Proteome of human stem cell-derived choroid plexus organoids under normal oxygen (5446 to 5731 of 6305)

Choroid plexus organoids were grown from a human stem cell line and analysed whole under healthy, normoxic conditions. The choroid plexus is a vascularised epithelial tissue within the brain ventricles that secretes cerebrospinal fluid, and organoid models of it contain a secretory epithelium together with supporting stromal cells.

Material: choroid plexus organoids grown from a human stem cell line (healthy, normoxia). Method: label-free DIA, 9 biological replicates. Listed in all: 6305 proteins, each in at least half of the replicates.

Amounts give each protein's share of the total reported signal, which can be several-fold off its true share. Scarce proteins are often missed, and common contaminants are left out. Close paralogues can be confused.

rank	gene	description	amount (ppm)	detected_in
5446	TRAM1	Translocating chain-associated membrane protein 1	4.1	7/9
5447	DGKQ	Diacylglycerol kinase theta	4.1	8/9
5448	CGGBP1	CGG triplet repeat-binding protein 1	4.1	9/9
5449	ARMH3	Armadillo-like helical domain-containing protein 3	4	6/9
5450	LCN2	Neutrophil gelatinase-associated lipocalin	4	6/9
5451	SETD2	Histone-lysine N-methyltransferase SETD2	4	9/9
5452	CDKN1B	Cyclin-dependent kinase inhibitor 1B	4	8/9
5453	APOO	MICOS complex subunit MIC26	4	9/9
5454	ARID5B	AT-rich interactive domain-containing protein 5B	4	5/9
5455	ALG1	Chitobiosyldiphosphodolichol beta-mannosyltransferase	4	8/9
5456	C9orf78	Splicing factor C9orf78	4	7/9
5457	GRHL2	Grainyhead-like protein 2 homolog	4	8/9
5458	LRCH4	Leucine-rich repeat and calponin homology domain-containing protein 4	4	8/9
5459	SCIN	Scinderin	4	9/9
5460	ASCC2	Activating signal cointegrator 1 complex subunit 2	4	8/9
5461	HOOK1	Protein Hook homolog 1	4	9/9
5462	MMTAG2	Multiple myeloma tumor-associated protein 2	4	9/9
5463	NCAPG	Condensin complex subunit 3	4	8/9
5464	AAR2	Protein AAR2 homolog	4	9/9
5465	NCF2	Neutrophil cytosol factor 2	4	7/9
5466	TDRD3	Tudor domain-containing protein 3	4	8/9
5467	AGAP3	Arf-GAP with GTPase, ANK repeat and PH domain-containing protein 3	4	8/9
5468	FILIP1	Filamin-A-interacting protein 1	4	9/9
5469	VPS39	Vam6/Vps39-like protein	4	6/9
5470	GALNT4	Polypeptide N-acetylgalactosaminyltransferase 4	4	7/9
5471	POLA2	DNA polymerase alpha subunit B	4	9/9
5472	HPDL	4-hydroxyphenylpyruvate dioxygenase-like protein	4	8/9
5473	KCTD15	BTB/POZ domain-containing protein KCTD15	4	7/9
5474	DOCK11	Dedicator of cytokinesis protein 11	4	7/9
5475	GUF1	Translation factor GUF1, mitochondrial	4	6/9
5476	GOLGA7	Golgin subfamily A member 7	4	8/9
5477	AVL9	Late secretory pathway protein AVL9 homolog	4	7/9
5478	DEPDC5	GATOR1 complex protein DEPDC5	4	9/9
5479	UBAC2	Ubiquitin-associated domain-containing protein 2	4	9/9
5480	GLCCI1	Glucocorticoid-induced transcript 1 protein	3.9	9/9
5481	MKRN3	E3 ubiquitin-protein ligase makorin-3	3.9	5/9
5482	KIRREL1	Kin of IRRE-like protein 1	3.9	8/9
5483	AFG2A	ATPase family gene 2 protein homolog A	3.9	8/9
5484	PHAF1	Phagosome assembly factor 1	3.9	7/9
5485	CRYM	Ketimine reductase mu-crystallin	3.9	7/9
5486	ATPAF2	ATP synthase mitochondrial F1 complex assembly factor 2	3.9	7/9
5487	IFI30	Gamma-interferon-inducible lysosomal thiol reductase	3.9	9/9
5488	YTHDC2	3'-5' RNA helicase YTHDC2	3.9	5/9
5489	HOMEZ	Homeobox and leucine zipper protein Homez	3.9	8/9
5490	INPP5K	Inositol polyphosphate 5-phosphatase K	3.9	9/9
5491	CCN1	CCN family member 1	3.9	8/9
5492	PCSK5	Proprotein convertase subtilisin/kexin type 5	3.9	8/9
5493	MNAT1	CDK-activating kinase assembly factor MAT1	3.9	8/9
5494	SPARCL1	SPARC-like protein 1	3.9	7/9
5495	XPO4	Exportin-4	3.9	6/9
5496	DCUN1D3	DCN1-like protein 3	3.9	9/9
5497	MTA3	Metastasis-associated protein MTA3	3.9	8/9
5498	ARRB2	Beta-arrestin-2	3.9	9/9
5499	BAG4	BAG family molecular chaperone regulator 4	3.9	7/9
5500	SPIRE1	Protein spire homolog 1	3.9	9/9
5501	USF1	Upstream stimulatory factor 1	3.9	7/9
5502	TUBGCP3	Gamma-tubulin complex component 3	3.9	6/9
5503	LACC1	Purine nucleoside phosphorylase LACC1	3.9	8/9
5504	MAGI3	Membrane-associated guanylate kinase, WW and PDZ domain-containing protein 3	3.9	9/9
5505	CNTN5	Contactin-5	3.9	9/9
5506	LPAR1	Lysophosphatidic acid receptor 1	3.9	8/9
5507	VPS8	Vacuolar protein sorting-associated protein 8 homolog	3.9	8/9
5508	NR2F6	Nuclear receptor subfamily 2 group F member 6	3.9	6/9
5509	NISCH	Nischarin	3.9	6/9
5510	TRAPPC13	Trafficking protein particle complex subunit 13	3.9	9/9
5511	PIK3C2B	Phosphatidylinositol 4-phosphate 3-kinase C2 domain-containing subunit beta	3.9	7/9
5512	CCDC97	Coiled-coil domain-containing protein 97	3.9	9/9
5513	TMX2	Thioredoxin-related transmembrane protein 2	3.9	7/9
5514	RBBP8NL	RBBP8 N-terminal-like protein	3.9	7/9
5515	MTFR1L	Mitochondrial fission regulator 1-like	3.8	9/9
5516	SCG3	Secretogranin-3	3.8	7/9
5517	ERGIC3	Endoplasmic reticulum-Golgi intermediate compartment protein 3	3.8	6/9
5518	ARHGAP32	Rho GTPase-activating protein 32	3.8	9/9
5519	RFLNA	Refilin-A	3.8	6/9
5520	PRRC2B	Protein PRRC2B	3.8	6/9
5521	KBTBD4	Kelch repeat and BTB domain-containing protein 4	3.8	7/9
5522	PATL1	Protein PAT1 homolog 1	3.8	5/9
5523	CHAF1B	Chromatin assembly factor 1 subunit B	3.8	9/9
5524	MTPAP	Poly(A) RNA polymerase, mitochondrial	3.8	6/9
5525	STX6	Syntaxin-6	3.8	9/9
5526	DOCK9	Dedicator of cytokinesis protein 9	3.8	5/9
5527	DHCR24	Delta(24)-sterol reductase	3.8	8/9
5528	VAMP8	Vesicle-associated membrane protein 8	3.8	7/9
5529	GANC	Neutral alpha-glucosidase C	3.8	8/9
5530	PTPN2	Tyrosine-protein phosphatase non-receptor type 2	3.8	8/9
5531	SLC25A10	Mitochondrial dicarboxylate carrier	3.8	9/9
5532	HOMER1	Homer protein homolog 1	3.8	8/9
5533	APC	Adenomatous polyposis coli protein	3.8	6/9
5534	DNAJC11	DnaJ homolog subfamily C member 11	3.8	7/9
5535	ZHX1	Zinc fingers and homeoboxes protein 1	3.8	9/9
5536	S1PR1	Sphingosine 1-phosphate receptor 1	3.8	7/9
5537	ABHD16A	Phosphatidylserine lipase ABHD16A	3.8	9/9
5538	RALGAPB	Ral GTPase-activating protein subunit beta	3.8	8/9
5539	EGFL7	Epidermal growth factor-like protein 7	3.8	8/9
5540	GTF3C1	General transcription factor 3C polypeptide 1	3.8	7/9
5541	EXOC3	Exocyst complex component 3	3.8	7/9
5542	TIMM9	Mitochondrial import inner membrane translocase subunit Tim9	3.8	8/9
5543	C2	Complement C2	3.8	5/9
5544	DMAP1	DNA methyltransferase 1-associated protein 1	3.8	8/9
5545	YPEL5	Protein yippee-like 5	3.8	9/9
5546	STX16	Syntaxin-16	3.7	8/9
5547	CCDC117	Coiled-coil domain-containing protein 117	3.7	7/9
5548	H1-1	Histone H1.1	3.7	5/9
5549	OAF	Out at first protein homolog	3.7	7/9
5550	CBFA2T2	Protein CBFA2T2	3.7	6/9
5551	USP19	Ubiquitin carboxyl-terminal hydrolase 19	3.7	7/9
5552	JAG1	Protein jagged-1	3.7	8/9
5553	PIGU	GPI-anchor transamidase component PIGU	3.7	6/9
5554	VCAM1	Vascular cell adhesion protein 1	3.7	6/9
5555	XPO5	Exportin-5	3.7	5/9
5556	EXOC6B	Exocyst complex component 6B	3.7	6/9
5557	STEEP1	STING ER exit protein	3.7	9/9
5558	GMPR	GMP reductase 1	3.7	8/9
5559	TBK1	Serine/threonine-protein kinase TBK1	3.7	7/9
5560	MED18	Mediator of RNA polymerase II transcription subunit 18	3.7	8/9
5561	ZMIZ1	Zinc finger MIZ domain-containing protein 1	3.7	6/9
5562	PMM1	Phosphomannomutase 1	3.7	8/9
5563	CA5B	Carbonic anhydrase 5B, mitochondrial	3.7	9/9
5564	TSPY9/TSPY2/TSPY3/…	Testis-specific Y-encoded protein 9	3.7	5/9
5565	NUDT11	Diphosphoinositol polyphosphate phosphohydrolase 3-beta	3.7	9/9
5566	PCLO	Protein piccolo	3.7	7/9
5567	SYMPK	Symplekin	3.7	6/9
5568	CASKIN2	Caskin-2	3.7	8/9
5569	HYI	Putative hydroxypyruvate isomerase	3.7	8/9
5570	PRUNE1	Exopolyphosphatase PRUNE1	3.7	8/9
5571	ITGB2	Integrin beta-2	3.7	7/9
5572	FRK	Tyrosine-protein kinase FRK	3.7	5/9
5573	SLC30A9	Proton-coupled zinc antiporter SLC30A9, mitochondrial	3.7	8/9
5574	NAA16	N-alpha-acetyltransferase 16, NatA auxiliary subunit	3.7	6/9
5575	NTAN1	Protein N-terminal asparagine amidohydrolase	3.7	9/9
5576	RTN1	Reticulon-1	3.7	7/9
5577	SLMAP	Sarcolemmal membrane-associated protein	3.7	8/9
5578	ZBTB21	Zinc finger and BTB domain-containing protein 21	3.7	9/9
5579	CARMIL1	F-actin-uncapping protein LRRC16A	3.7	9/9
5580	ZNF384	Zinc finger protein 384	3.6	9/9
5581	SLC9A1	Sodium/hydrogen exchanger 1	3.6	8/9
5582	FCER1G	High affinity immunoglobulin epsilon receptor subunit gamma	3.6	6/9
5583	DMXL2	DmX-like protein 2	3.6	7/9
5584	MED20	Mediator of RNA polymerase II transcription subunit 20	3.6	9/9
5585	PPIL2	RING-type E3 ubiquitin-protein ligase PPIL2	3.6	9/9
5586	ATP2C1	Calcium-transporting ATPase type 2C member 1	3.6	9/9
5587	LIMD1	LIM domain-containing protein 1	3.6	8/9
5588	ROR1	Inactive tyrosine-protein kinase transmembrane receptor ROR1	3.6	7/9
5589	FAM83B	Protein FAM83B	3.6	8/9
5590	ZYG11B	Protein zyg-11 homolog B	3.6	9/9
5591	PLCB1	1-phosphatidylinositol 4,5-bisphosphate phosphodiesterase beta-1	3.6	8/9
5592	TRIM22	E3 ubiquitin-protein ligase TRIM22	3.6	7/9
5593	C2orf72	Uncharacterized protein C2orf72	3.6	5/9
5594	CISD1	CDGSH iron-sulfur domain-containing protein 1	3.6	9/9
5595	SIRT3	NAD-dependent protein deacetylase sirtuin-3, mitochondrial	3.6	9/9
5596	ASAH2	Neutral ceramidase	3.6	6/9
5597	ATP11C	Phospholipid-transporting ATPase IG	3.6	9/9
5598	THSD7A	Thrombospondin type-1 domain-containing protein 7A	3.6	5/9
5599	ACTR8	Actin-related protein 8	3.6	9/9
5600	SNX30	Sorting nexin-30	3.6	8/9
5601	DNAL1	Dynein axonemal light chain 1	3.6	7/9
5602	EMC7	Endoplasmic reticulum membrane protein complex subunit 7	3.5	8/9
5603	USP40	Ubiquitin carboxyl-terminal hydrolase 40	3.5	7/9
5604	PRODH	Proline dehydrogenase 1, mitochondrial	3.5	9/9
5605	DTX3L	E3 ubiquitin-protein ligase DTX3L	3.5	7/9
5606	PRKCZ	Protein kinase C zeta type	3.5	8/9
5607	PRMT7	Protein arginine N-methyltransferase 7	3.5	6/9
5608	HSPA12B	Heat shock 70 kDa protein 12B	3.5	6/9
5609	ELAC1	Zinc phosphodiesterase ELAC protein 1	3.5	7/9
5610	RNF146	E3 ubiquitin-protein ligase RNF146	3.5	8/9
5611	ITPR1	Inositol 1,4,5-trisphosphate-gated calcium channel ITPR1	3.5	8/9
5612	PHC3	Polyhomeotic-like protein 3	3.5	8/9
5613	REXO4	RNA exonuclease 4	3.5	7/9
5614	HIKESHI	Protein Hikeshi	3.5	6/9
5615	FERMT3	Fermitin family homolog 3	3.5	7/9
5616	WIPF2	WAS/WASL-interacting protein family member 2	3.5	7/9
5617	RPS6KA1	Ribosomal protein S6 kinase alpha-1	3.5	9/9
5618	VTI1A	Vesicle transport through interaction with t-SNAREs homolog 1A	3.5	5/9
5619	SLC39A4	Zinc transporter ZIP4	3.5	6/9
5620	PTDSS2	Phosphatidylserine synthase 2	3.5	9/9
5621	PPFIBP2	Liprin-beta-2	3.5	8/9
5622	POU3F4	POU domain, class 3, transcription factor 4	3.5	7/9
5623	NDOR1	NADPH-dependent diflavin oxidoreductase 1	3.5	7/9
5624	STAU2	Double-stranded RNA-binding protein Staufen homolog 2	3.5	9/9
5625	PRTFDC1	Phosphoribosyltransferase domain-containing protein 1	3.5	6/9
5626	CPSF4	Cleavage and polyadenylation specificity factor subunit 4	3.5	9/9
5627	PTPN3	Tyrosine-protein phosphatase non-receptor type 3	3.5	7/9
5628	SCD5	Stearoyl-CoA desaturase 5	3.5	6/9
5629	APLP1	Amyloid beta precursor like protein 1	3.5	8/9
5630	TMEM104	Transmembrane protein 104	3.5	7/9
5631	MAP4K3	Mitogen-activated protein kinase kinase kinase kinase 3	3.5	8/9
5632	CEP41	Centrosomal protein of 41 kDa	3.5	9/9
5633	ZC3HC1	Zinc finger C3HC-type protein 1	3.5	8/9
5634	WWC3	Protein WWC3	3.4	8/9
5635	ITFG2	KICSTOR complex protein ITFG2	3.4	6/9
5636	SACS	Sacsin	3.4	7/9
5637	HLA-C	HLA class I histocompatibility antigen, C alpha chain	3.4	9/9
5638	VTCN1	V-set domain-containing T-cell activation inhibitor 1	3.4	5/9
5639	TNRC6B	Trinucleotide repeat-containing gene 6B protein	3.4	8/9
5640	MYRF	Myelin regulatory factor	3.4	8/9
5641	CRELD1	Protein disulfide isomerase CRELD1	3.4	8/9
5642	TRUB1	Pseudouridylate synthase TRUB1	3.4	7/9
5643	GEMIN6	Gem-associated protein 6	3.4	9/9
5644	CNTRL	Centriolin	3.4	7/9
5645	TFEB	Transcription factor EB	3.4	5/9
5646	DHX37	Probable ATP-dependent RNA helicase DHX37	3.4	8/9
5647	LTBP2	Latent-transforming growth factor beta-binding protein 2	3.4	7/9
5648	IGSF1	Immunoglobulin superfamily member 1	3.4	6/9
5649	WASF1	Actin-binding protein WASF1	3.4	8/9
5650	SPEN	Msx2-interacting protein	3.4	9/9
5651	CFAP410	Cilia- and flagella-associated protein 410	3.4	8/9
5652	WNT3	Proto-oncogene Wnt-3	3.4	7/9
5653	C11orf98	Uncharacterized protein C11orf98	3.4	5/9
5654	CLK3	Dual specificity protein kinase CLK3	3.4	8/9
5655	VPS53	Vacuolar protein sorting-associated protein 53 homolog	3.4	6/9
5656	SLC39A5	Zinc transporter ZIP5	3.4	7/9
5657	WNT6	Protein Wnt-6	3.4	6/9
5658	DGCR8	Microprocessor complex subunit DGCR8	3.4	9/9
5659	L1RE1	LINE-1 retrotransposable element ORF1 protein	3.4	7/9
5660	PIP5K1A	Phosphatidylinositol 4-phosphate 5-kinase type-1 alpha	3.3	9/9
5661	IRF2	Interferon regulatory factor 2	3.3	6/9
5662	MCMBP	Mini-chromosome maintenance complex-binding protein	3.3	8/9
5663	MTMR14	Phosphatidylinositol-3,5-bisphosphate 3-phosphatase MTMR14	3.3	7/9
5664	ARID2	AT-rich interactive domain-containing protein 2	3.3	8/9
5665	ZNF362	Zinc finger protein 362	3.3	8/9
5666	MOB2	MOB kinase activator 2	3.3	6/9
5667	SLU7	Pre-mRNA-splicing factor SLU7	3.3	9/9
5668	CFAP298	Cilia- and flagella-associated protein 298	3.3	8/9
5669	EXTL2	Exostosin-like 2	3.3	7/9
5670	PITX2	Pituitary homeobox 2	3.3	5/9
5671	GET4	Golgi to ER traffic protein 4 homolog	3.3	6/9
5672	ZNF532	Zinc finger protein 532	3.3	6/9
5673	HNF1A	Hepatocyte nuclear factor 1-alpha	3.3	6/9
5674	MORC2	ATPase MORC2	3.3	9/9
5675	RBMS3	RNA-binding motif, single-stranded-interacting protein 3	3.3	8/9
5676	DPM3	Dolichol-phosphate mannosyltransferase subunit 3	3.3	7/9
5677	NCOA6	Nuclear receptor coactivator 6	3.3	5/9
5678	MAGED4	Melanoma-associated antigen D4	3.3	9/9
5679	MTX2	Metaxin-2	3.3	6/9
5680	GPN1	GPN-loop GTPase 1	3.3	8/9
5681	ATXN7L3B	Ataxin-7-like protein 3B	3.3	8/9
5682	ARHGAP25	Rho GTPase-activating protein 25	3.3	5/9
5683	GFM2	Ribosome-releasing factor 2, mitochondrial	3.3	8/9
5684	ITPR2	Inositol 1,4,5-trisphosphate-gated calcium channel ITPR2	3.3	6/9
5685	LGALS9	Galectin-9	3.3	6/9
5686	DNAJB6	DnaJ homolog subfamily B member 6	3.3	9/9
5687	GUCY2C	Guanylyl cyclase C	3.2	6/9
5688	RCHY1	RING finger and CHY zinc finger domain-containing protein 1	3.2	8/9
5689	TCF12	Transcription factor 12	3.2	7/9
5690	SHOC2	Leucine-rich repeat protein SHOC-2	3.2	7/9
5691	MARK3	MAP/microtubule affinity-regulating kinase 3	3.2	7/9
5692	BCL9	B-cell CLL/lymphoma 9 protein	3.2	9/9
5693	AGK	Acylglycerol kinase, mitochondrial	3.2	8/9
5694	GTF2A1	Transcription initiation factor IIA subunit 1	3.2	5/9
5695	LPCAT1	Lysophosphatidylcholine acyltransferase 1	3.2	9/9
5696	TMSB10	Thymosin beta-10	3.2	7/9
5697	KIDINS220	Kinase D-interacting substrate of 220 kDa	3.2	9/9
5698	PRDM2	PR domain zinc finger protein 2	3.2	9/9
5699	WDR45	WD repeat domain phosphoinositide-interacting protein 4	3.2	9/9
5700	AMOT	Angiomotin	3.2	8/9
5701	SMARCD1	SWI/SNF-related matrix-associated actin-dependent regulator of chromatin subfamily D member 1	3.2	9/9
5702	FIZ1	Flt3-interacting zinc finger protein 1	3.2	9/9
5703	PTPRU	Receptor-type tyrosine-protein phosphatase U	3.2	8/9
5704	CENPC	Centromere protein C	3.2	9/9
5705	SGF29	SAGA-associated factor 29	3.2	9/9
5706	CDK12	Cyclin-dependent kinase 12	3.2	8/9
5707	MORC3	MORC family CW-type zinc finger protein 3	3.2	7/9
5708	IKBKB	Inhibitor of nuclear factor kappa-B kinase subunit beta	3.2	9/9
5709	SERGEF	Secretion-regulating guanine nucleotide exchange factor	3.2	9/9
5710	RGL2	Ral guanine nucleotide dissociation stimulator-like 2	3.1	8/9
5711	ADAMTS12	A disintegrin and metalloproteinase with thrombospondin motifs 12	3.1	8/9
5712	LRRTM1	Leucine-rich repeat transmembrane neuronal protein 1	3.1	7/9
5713	PRC1	Protein regulator of cytokinesis 1	3.1	5/9
5714	MPP7	MAGUK p55 subfamily member 7	3.1	7/9
5715	C9orf72	Guanine nucleotide exchange factor C9orf72	3.1	5/9
5716	UTP20	Small subunit processome component 20 homolog	3.1	8/9
5717	SMTN	Smoothelin	3.1	7/9
5718	MEX3C	RNA-binding E3 ubiquitin-protein ligase MEX3C	3.1	9/9
5719	PPP1R3E	Protein phosphatase 1 regulatory subunit 3E	3.1	6/9
5720	ARL15	ADP-ribosylation factor-like protein 15	3.1	9/9
5721	ANTXR2	Anthrax toxin receptor 2	3.1	6/9
5722	GTPBP6	Putative GTP-binding protein 6	3.1	5/9
5723	ISCA1	Iron-sulfur cluster assembly 1 homolog, mitochondrial	3.1	9/9
5724	DACH2	Dachshund homolog 2	3.1	7/9
5725	EPHA2	Ephrin type-A receptor 2	3.1	7/9
5726	SDHAF2	Succinate dehydrogenase assembly factor 2, mitochondrial	3.1	8/9
5727	OLFML1	Olfactomedin-like protein 1	3.1	8/9
5728	NLRP7/NLRP2	NACHT, LRR and PYD domains-containing protein 7	3.1	8/9
5729	TBC1D8B	TBC1 domain family member 8B	3.1	7/9
5730	GOSR1	Golgi SNAP receptor complex member 1	3.1	6/9
5731	SLC39A12	Zinc transporter ZIP12	3.1	5/9